# Cell surface proteome of unstimulated primary human pan-monocytes (1 to 250 of 500)

Total blood monocytes, including both classical CD14+ and non-classical CD16+ subsets, were isolated from healthy donors and cultured overnight in serum-free medium without stimulation. Surface glycoproteins were biotinylated on intact cells and captured on streptavidin after lysis, to enrich plasma membrane proteins.

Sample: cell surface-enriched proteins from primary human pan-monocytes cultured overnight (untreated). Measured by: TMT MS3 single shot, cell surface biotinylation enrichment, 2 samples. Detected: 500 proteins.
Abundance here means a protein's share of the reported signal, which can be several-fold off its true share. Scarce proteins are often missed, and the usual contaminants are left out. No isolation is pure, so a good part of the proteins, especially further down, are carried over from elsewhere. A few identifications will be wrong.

PTPRC Receptor-type tyrosine-protein phosphatase C	4.8%
ANPEP Aminopeptidase N	3.2%
LRP1 Prolow-density lipoprotein receptor-related protein 1	3%
ITGB2 Integrin beta-2	2.8%
CD44 CD44 antigen	2.3%
ITGAM Integrin alpha-M	1.9%
ITGAL Integrin alpha-L	1.8%
PECAM1 Platelet endothelial cell adhesion molecule	1.8%
ITGB1 Integrin beta-1	1.8%
ICAM1 Intercellular adhesion molecule 1	1.3%
PTPRJ Receptor-type tyrosine-protein phosphatase eta	1.3%
LY75 Lymphocyte antigen 75	1.2%
TLR2 Toll-like receptor 2	1.2%
PLXNB2 Plexin-B2	1.2%
CD101 Immunoglobulin superfamily member 2	1.1%
SIRPA Tyrosine-protein phosphatase non-receptor type substrate 1	1.1%
LILRB1 Leukocyte immunoglobulin-like receptor subfamily B member 1	1.1%
ANXA2 Annexin A2	1%
PLXNC1 Plexin-C1	0.98%
SLC2A3 Solute carrier family 2, facilitated glucose transporter member 3	0.95%
ANO6 Anoctamin-6	0.88%
SLC3A2 Amino acid transporter heavy chain SLC3A2	0.84%
ICAM3 Intercellular adhesion molecule 3	0.84%
ITGAX Integrin alpha-X	0.82%
ITGA5 Integrin alpha-5	0.76%
BSG Basigin	0.73%
CYBB NADPH oxidase 2	0.66%
CD93 Complement component C1q receptor	0.65%
ENG Endoglin	0.65%
ATP1B3 Sodium/potassium-transporting ATPase subunit beta-3	0.61%
SPN Leukosialin	0.6%
GNAI2 Guanine nucleotide-binding protein G(i) subunit alpha-2	0.58%
LILRB2 Leukocyte immunoglobulin-like receptor subfamily B member 2	0.58%
CR1 Complement receptor type 1	0.58%
FLNA Filamin-A	0.58%
ADGRE5 Adhesion G protein-coupled receptor E5	0.57%
CD36 Platelet glycoprotein 4	0.55%
ADAM17 Disintegrin and metalloproteinase domain-containing protein 17	0.55%
THBS1 Thrombospondin-1	0.54%
CEMIP2 Cell surface hyaluronidase CEMIP2	0.52%
NPTN Neuroplastin	0.52%
CD48 CD48 antigen	0.5%
HLA-A HLA class I histocompatibility antigen, A alpha chain	0.49%
SIGLEC9 Sialic acid-binding Ig-like lectin 9	0.48%
C5AR1 C5a anaphylatoxin chemotactic receptor 1	0.48%
SLC43A2 Large neutral amino acids transporter small subunit 4	0.48%
HLA-DRB1 HLA class II histocompatibility antigen, DRB1 beta chain	0.47%
MCCC1 Methylcrotonoyl-CoA carboxylase subunit alpha, mitochondrial	0.46%
CD14 Monocyte differentiation antigen CD14	0.46%
ALCAM CD166 antigen	0.45%
SLC44A2 Choline transporter-like protein 2	0.45%
ATP13A3 Polyamine-transporting ATPase 13A3	0.44%
PC Pyruvate carboxylase, mitochondrial	0.44%
ADAM10 Disintegrin and metalloproteinase domain-containing protein 10	0.43%
EVI2B Protein EVI2B	0.43%
SIGLEC5 Sialic acid-binding Ig-like lectin 5	0.42%
CD300LF CMRF35-like molecule 1	0.39%
ITGA4 Integrin alpha-4	0.39%
CD46 Membrane cofactor protein	0.39%
FCGR2A Low affinity immunoglobulin gamma Fc region receptor II-a	0.38%
IL1RAP Interleukin-1 receptor accessory protein	0.37%
HLA-B HLA class I histocompatibility antigen, B alpha chain	0.37%
CLEC5A C-type lectin domain family 5 member A	0.37%
HSPA5 Endoplasmic reticulum chaperone BiP	0.36%
SIGLEC7 Sialic acid-binding Ig-like lectin 7	0.35%
PLXND1 Plexin-D1	0.35%
ATP1A1 Sodium/potassium-transporting ATPase subunit alpha-1	0.34%
GGT1 Glutathione hydrolase 1 proenzyme	0.34%
ENTPD1 Ectonucleoside triphosphate diphosphohydrolase 1	0.34%
CD55 Complement decay-accelerating factor	0.33%
SLC12A6 Solute carrier family 12 member 6	0.33%
EEF1A1P5 Putative elongation factor 1-alpha-like 3	0.33%
AHNAK Neuroblast differentiation-associated protein AHNAK	0.33%
F11R Junctional adhesion molecule A	0.33%
ABCC1 Multidrug resistance-associated protein 1	0.33%
GAPDH Glyceraldehyde-3-phosphate dehydrogenase	0.33%
ITGA6 Integrin alpha-6	0.32%
TLN1 Talin-1	0.32%
IGF2R Cation-independent mannose-6-phosphate receptor	0.31%
SELPLG P-selectin glycoprotein ligand 1	0.31%
CD300A CMRF35-like molecule 8	0.31%
ICAM2 Intercellular adhesion molecule 2	0.31%
LILRB3 Leukocyte immunoglobulin-like receptor subfamily B member 3	0.31%
SLC30A1 Proton-coupled zinc antiporter SLC30A1	0.3%
AFM Afamin	0.3%
LTB4R Leukotriene B4 receptor 1	0.29%
FCGR3A Low affinity immunoglobulin gamma Fc region receptor III-A	0.28%
S100A9 Protein S100-A9	0.27%
TREM1 Triggering receptor expressed on myeloid cells 1	0.27%
PILRA Paired immunoglobulin-like type 2 receptor alpha	0.27%
CD47 Leukocyte surface antigen CD47	0.27%
FCAR Immunoglobulin alpha Fc receptor	0.27%
SEMA4D Semaphorin-4D	0.27%
CD53 Leukocyte surface antigen CD53	0.27%
ADGRE1 Adhesion G protein-coupled receptor E1	0.25%
HLA-DRA HLA class II histocompatibility antigen, DR alpha chain	0.25%
SLC43A3 Equilibrative nucleobase transporter 1	0.25%
CPM Carboxypeptidase M	0.24%
MCEMP1 Mast cell-expressed membrane protein 1	0.24%
NOTCH2 Neurogenic locus notch homolog protein 2	0.24%
LGALS1 Galectin-1	0.24%
SEMA4B Semaphorin-4B	0.24%
FAS Tumor necrosis factor receptor superfamily member 6	0.24%
NECTIN2 Nectin-2	0.24%
TRPV2 Transient receptor potential cation channel subfamily V member 2	0.24%
SLC4A2 Anion exchange protein 2	0.24%
ANXA6 Annexin A6	0.24%
EMB Embigin	0.23%
CD58 Lymphocyte function-associated antigen 3	0.23%
PTPRA Receptor-type tyrosine-protein phosphatase alpha	0.23%
GPR84 G-protein coupled receptor 84	0.22%
LNPEP Leucyl-cystinyl aminopeptidase	0.22%
SIGLEC10 Sialic acid-binding Ig-like lectin 10	0.22%
RHOG Rho-related GTP-binding protein RhoG	0.22%
CD163 Scavenger receptor cysteine-rich type 1 protein M130	0.22%
SEMA4A Semaphorin-4A	0.21%
CSF2RA Granulocyte-macrophage colony-stimulating factor receptor subunit alpha	0.2%
GPR183 G-protein coupled receptor 183	0.19%
ENO1 Alpha-enolase	0.19%
PKM Pyruvate kinase PKM	0.19%
VSIR V-type immunoglobulin domain-containing suppressor of T-cell activation	0.19%
SIRPB1 Signal-regulatory protein beta-1	0.19%
S100A4 Protein S100-A4	0.19%
ACACA Acetyl-CoA carboxylase 1	0.19%
TMEM30A Cell cycle control protein 50A	0.19%
UBC Polyubiquitin-C	0.19%
SIRPB2 Signal-regulatory protein beta-2	0.18%
CCR1 C-C chemokine receptor type 1	0.18%
ANTXR2 Anthrax toxin receptor 2	0.18%
THBD Thrombomodulin	0.17%
LYN Tyrosine-protein kinase Lyn	0.17%
LILRA5 Leukocyte immunoglobulin-like receptor subfamily A member 5	0.17%
MYO1G Unconventional myosin-Ig	0.17%
ANXA1 Annexin A1	0.17%
ITGA1 Integrin alpha-1	0.17%
ITGAV Integrin alpha-V	0.17%
M6PR Cation-dependent mannose-6-phosphate receptor	0.16%
GP5 Platelet glycoprotein V	0.16%
LILRB4 Leukocyte immunoglobulin-like receptor subfamily B member 4	0.16%
HLA-DPB1 HLA class II histocompatibility antigen, DP beta 1 chain	0.16%
DSP Desmoplakin	0.16%
ADCY7 Adenylate cyclase type 7	0.15%
CD38 ADP-ribosyl cyclase/cyclic ADP-ribose hydrolase 1	0.15%
SLC12A7 Solute carrier family 12 member 7	0.15%
CD33 Myeloid cell surface antigen CD33	0.15%
CD84 SLAM family member 5	0.15%
OLR1 Oxidized low-density lipoprotein receptor 1	0.14%
VNN2 Pantetheine hydrolase VNN2	0.14%
PPIA Peptidyl-prolyl cis-trans isomerase A	0.14%
ABCA1 Phospholipid-transporting ATPase ABCA1	0.14%
TLR6 Toll-like receptor 6	0.14%
HLA-C HLA class I histocompatibility antigen, C alpha chain	0.14%
MILR1 Allergin-1	0.14%
GLIPR2 Golgi-associated plant pathogenesis-related protein 1	0.13%
STAB1 Stabilin-1	0.13%
SELP P-selectin	0.13%
RAC1 Ras-related C3 botulinum toxin substrate 1	0.13%
TLR5 Toll-like receptor 5	0.13%
FPR1 fMet-Leu-Phe receptor	0.13%
SLC44A1 Choline transporter-like protein 1	0.13%
PLAUR Urokinase plasminogen activator surface receptor	0.13%
CFL1 Cofilin-1	0.13%
APOD Apolipoprotein D	0.13%
LAMP1 Lysosome-associated membrane glycoprotein 1	0.12%
GYPC Glycophorin-C	0.12%
SEMA6B Semaphorin-6B	0.12%
CD300C CMRF35-like molecule 6	0.12%
BTN3A3 Butyrophilin subfamily 3 member A3	0.12%
SLC25A5 ADP/ATP translocase 2	0.12%
SLCO4A1 Solute carrier organic anion transporter family member 4A1	0.12%
VCAN Versican core protein	0.12%
LDLR Low-density lipoprotein receptor	0.12%
IL2RG Cytokine receptor common subunit gamma	0.12%
SLC1A5 Neutral amino acid transporter B(0)	0.12%
TUBA1B Tubulin alpha-1B chain	0.11%
IL3RA Interleukin-3 receptor subunit alpha	0.11%
NRP1 Neuropilin-1	0.11%
HCK Tyrosine-protein kinase HCK	0.11%
ADGRE2 Adhesion G protein-coupled receptor E2	0.11%
PRKCB Protein kinase C beta type	0.11%
SDC2 Syndecan-2	0.11%
HLA-F HLA class I histocompatibility antigen, alpha chain F	0.11%
CLEC12A C-type lectin domain family 12 member A	0.11%
S100A8 Protein S100-A8	0.11%
TLR4 Toll-like receptor 4	0.11%
MPO Myeloperoxidase	0.1%
NOTCH1 Neurogenic locus notch homolog protein 1	0.1%
SLAMF7 SLAM family member 7	0.1%
ADAM8 Disintegrin and metalloproteinase domain-containing protein 8	0.1%
TFRC Transferrin receptor protein 1	0.098%
FCER1G High affinity immunoglobulin epsilon receptor subunit gamma	0.097%
RAP1BL Ras-related protein Rap-1b-like protein	0.097%
FCGR1A High affinity immunoglobulin gamma Fc receptor I	0.096%
BST1 ADP-ribosyl cyclase/cyclic ADP-ribose hydrolase 2	0.096%
SRC Proto-oncogene tyrosine-protein kinase Src	0.095%
CLEC4A C-type lectin domain family 4 member A	0.095%
SLC4A1 Band 3 anion transport protein	0.093%
MMP14 Matrix metalloproteinase-14	0.091%
TNFRSF1B Tumor necrosis factor receptor superfamily member 1B	0.091%
SUSD1 Sushi domain-containing protein 1	0.091%
TSPAN14 Tetraspanin-14	0.091%
SLC2A1 Solute carrier family 2, facilitated glucose transporter member 1	0.091%
P2RX7 P2X purinoceptor 7	0.09%
MSN Moesin	0.09%
NCSTN Nicastrin	0.09%
HCAR3 Hydroxycarboxylic acid receptor 3	0.09%
CD274 Programmed cell death 1 ligand 1	0.089%
CD63 CD63 antigen	0.089%
P4HB Protein disulfide-isomerase	0.089%
CD59 CD59 glycoprotein	0.089%
CD180 CD180 antigen	0.088%
ACTB Actin, cytoplasmic 1	0.088%
LILRA2 Leukocyte immunoglobulin-like receptor subfamily A member 2	0.086%
A1BG Alpha-1B-glycoprotein	0.086%
LCP1 Plastin-2	0.085%
STEAP4 Metalloreductase STEAP4	0.083%
CD5 T-cell surface glycoprotein CD5	0.083%
YWHAE 14-3-3 protein epsilon	0.083%
CD244 Natural killer cell receptor 2B4	0.082%
CD99 CD99 antigen	0.082%
STK10 Serine/threonine-protein kinase 10	0.082%
CD300E CMRF35-like molecule 2	0.081%
PLS3 Plastin-3	0.08%
FCN1 Ficolin-1	0.08%
F13A1 Coagulation factor XIII A chain	0.079%
GNAS Guanine nucleotide-binding protein G(s) subunit alpha isoforms XLas	0.079%
IFNGR1 Interferon gamma receptor 1	0.079%
LRRC25 Leucine-rich repeat-containing protein 25	0.078%
STXBP3 Syntaxin-binding protein 3	0.077%
SLC8A1 Sodium/calcium exchanger 1	0.077%
ADAM9 Disintegrin and metalloproteinase domain-containing protein 9	0.077%
CD86 T-lymphocyte activation antigen CD86	0.076%
MAP9 Microtubule-associated protein 9	0.076%
PTAFR Platelet-activating factor receptor	0.075%
AQP9 Aquaporin-9	0.075%
ITGA2 Integrin alpha-2	0.075%
GNA13 Guanine nucleotide-binding protein subunit alpha-13	0.074%
ATP1B1 Sodium/potassium-transporting ATPase subunit beta-1	0.073%
SLC9A1 Sodium/hydrogen exchanger 1	0.073%
LAMP2 Lysosome-associated membrane glycoprotein 2	0.072%
CD8A T-cell surface glycoprotein CD8 alpha chain	0.072%
NIBAN2 Protein Niban 2	0.072%
IQGAP1 Ras GTPase-activating-like protein IQGAP1	0.071%
VNN1 Pantetheinase	0.067%
CD226 CD226 antigen	0.067%
TMEM123 Porimin	0.066%
ABCC4 ATP-binding cassette sub-family C member 4	0.066%
HSP90B1 Endoplasmin	0.065%
PVR Poliovirus receptor	0.065%
CSF1R Macrophage colony-stimulating factor 1 receptor	0.064%

CD45 (PTPRC), aminopeptidase N, LRP1, beta-2 integrin with ITGAM, ITGAL and ITGAX, and myeloid receptors such as TLR2, SIRPA, LILRB1, CD36 and C5AR1 are prominent. The platelet integrin pair ITGA2B and ITGB3 likely reflects platelets that adhere to monocytes during isolation.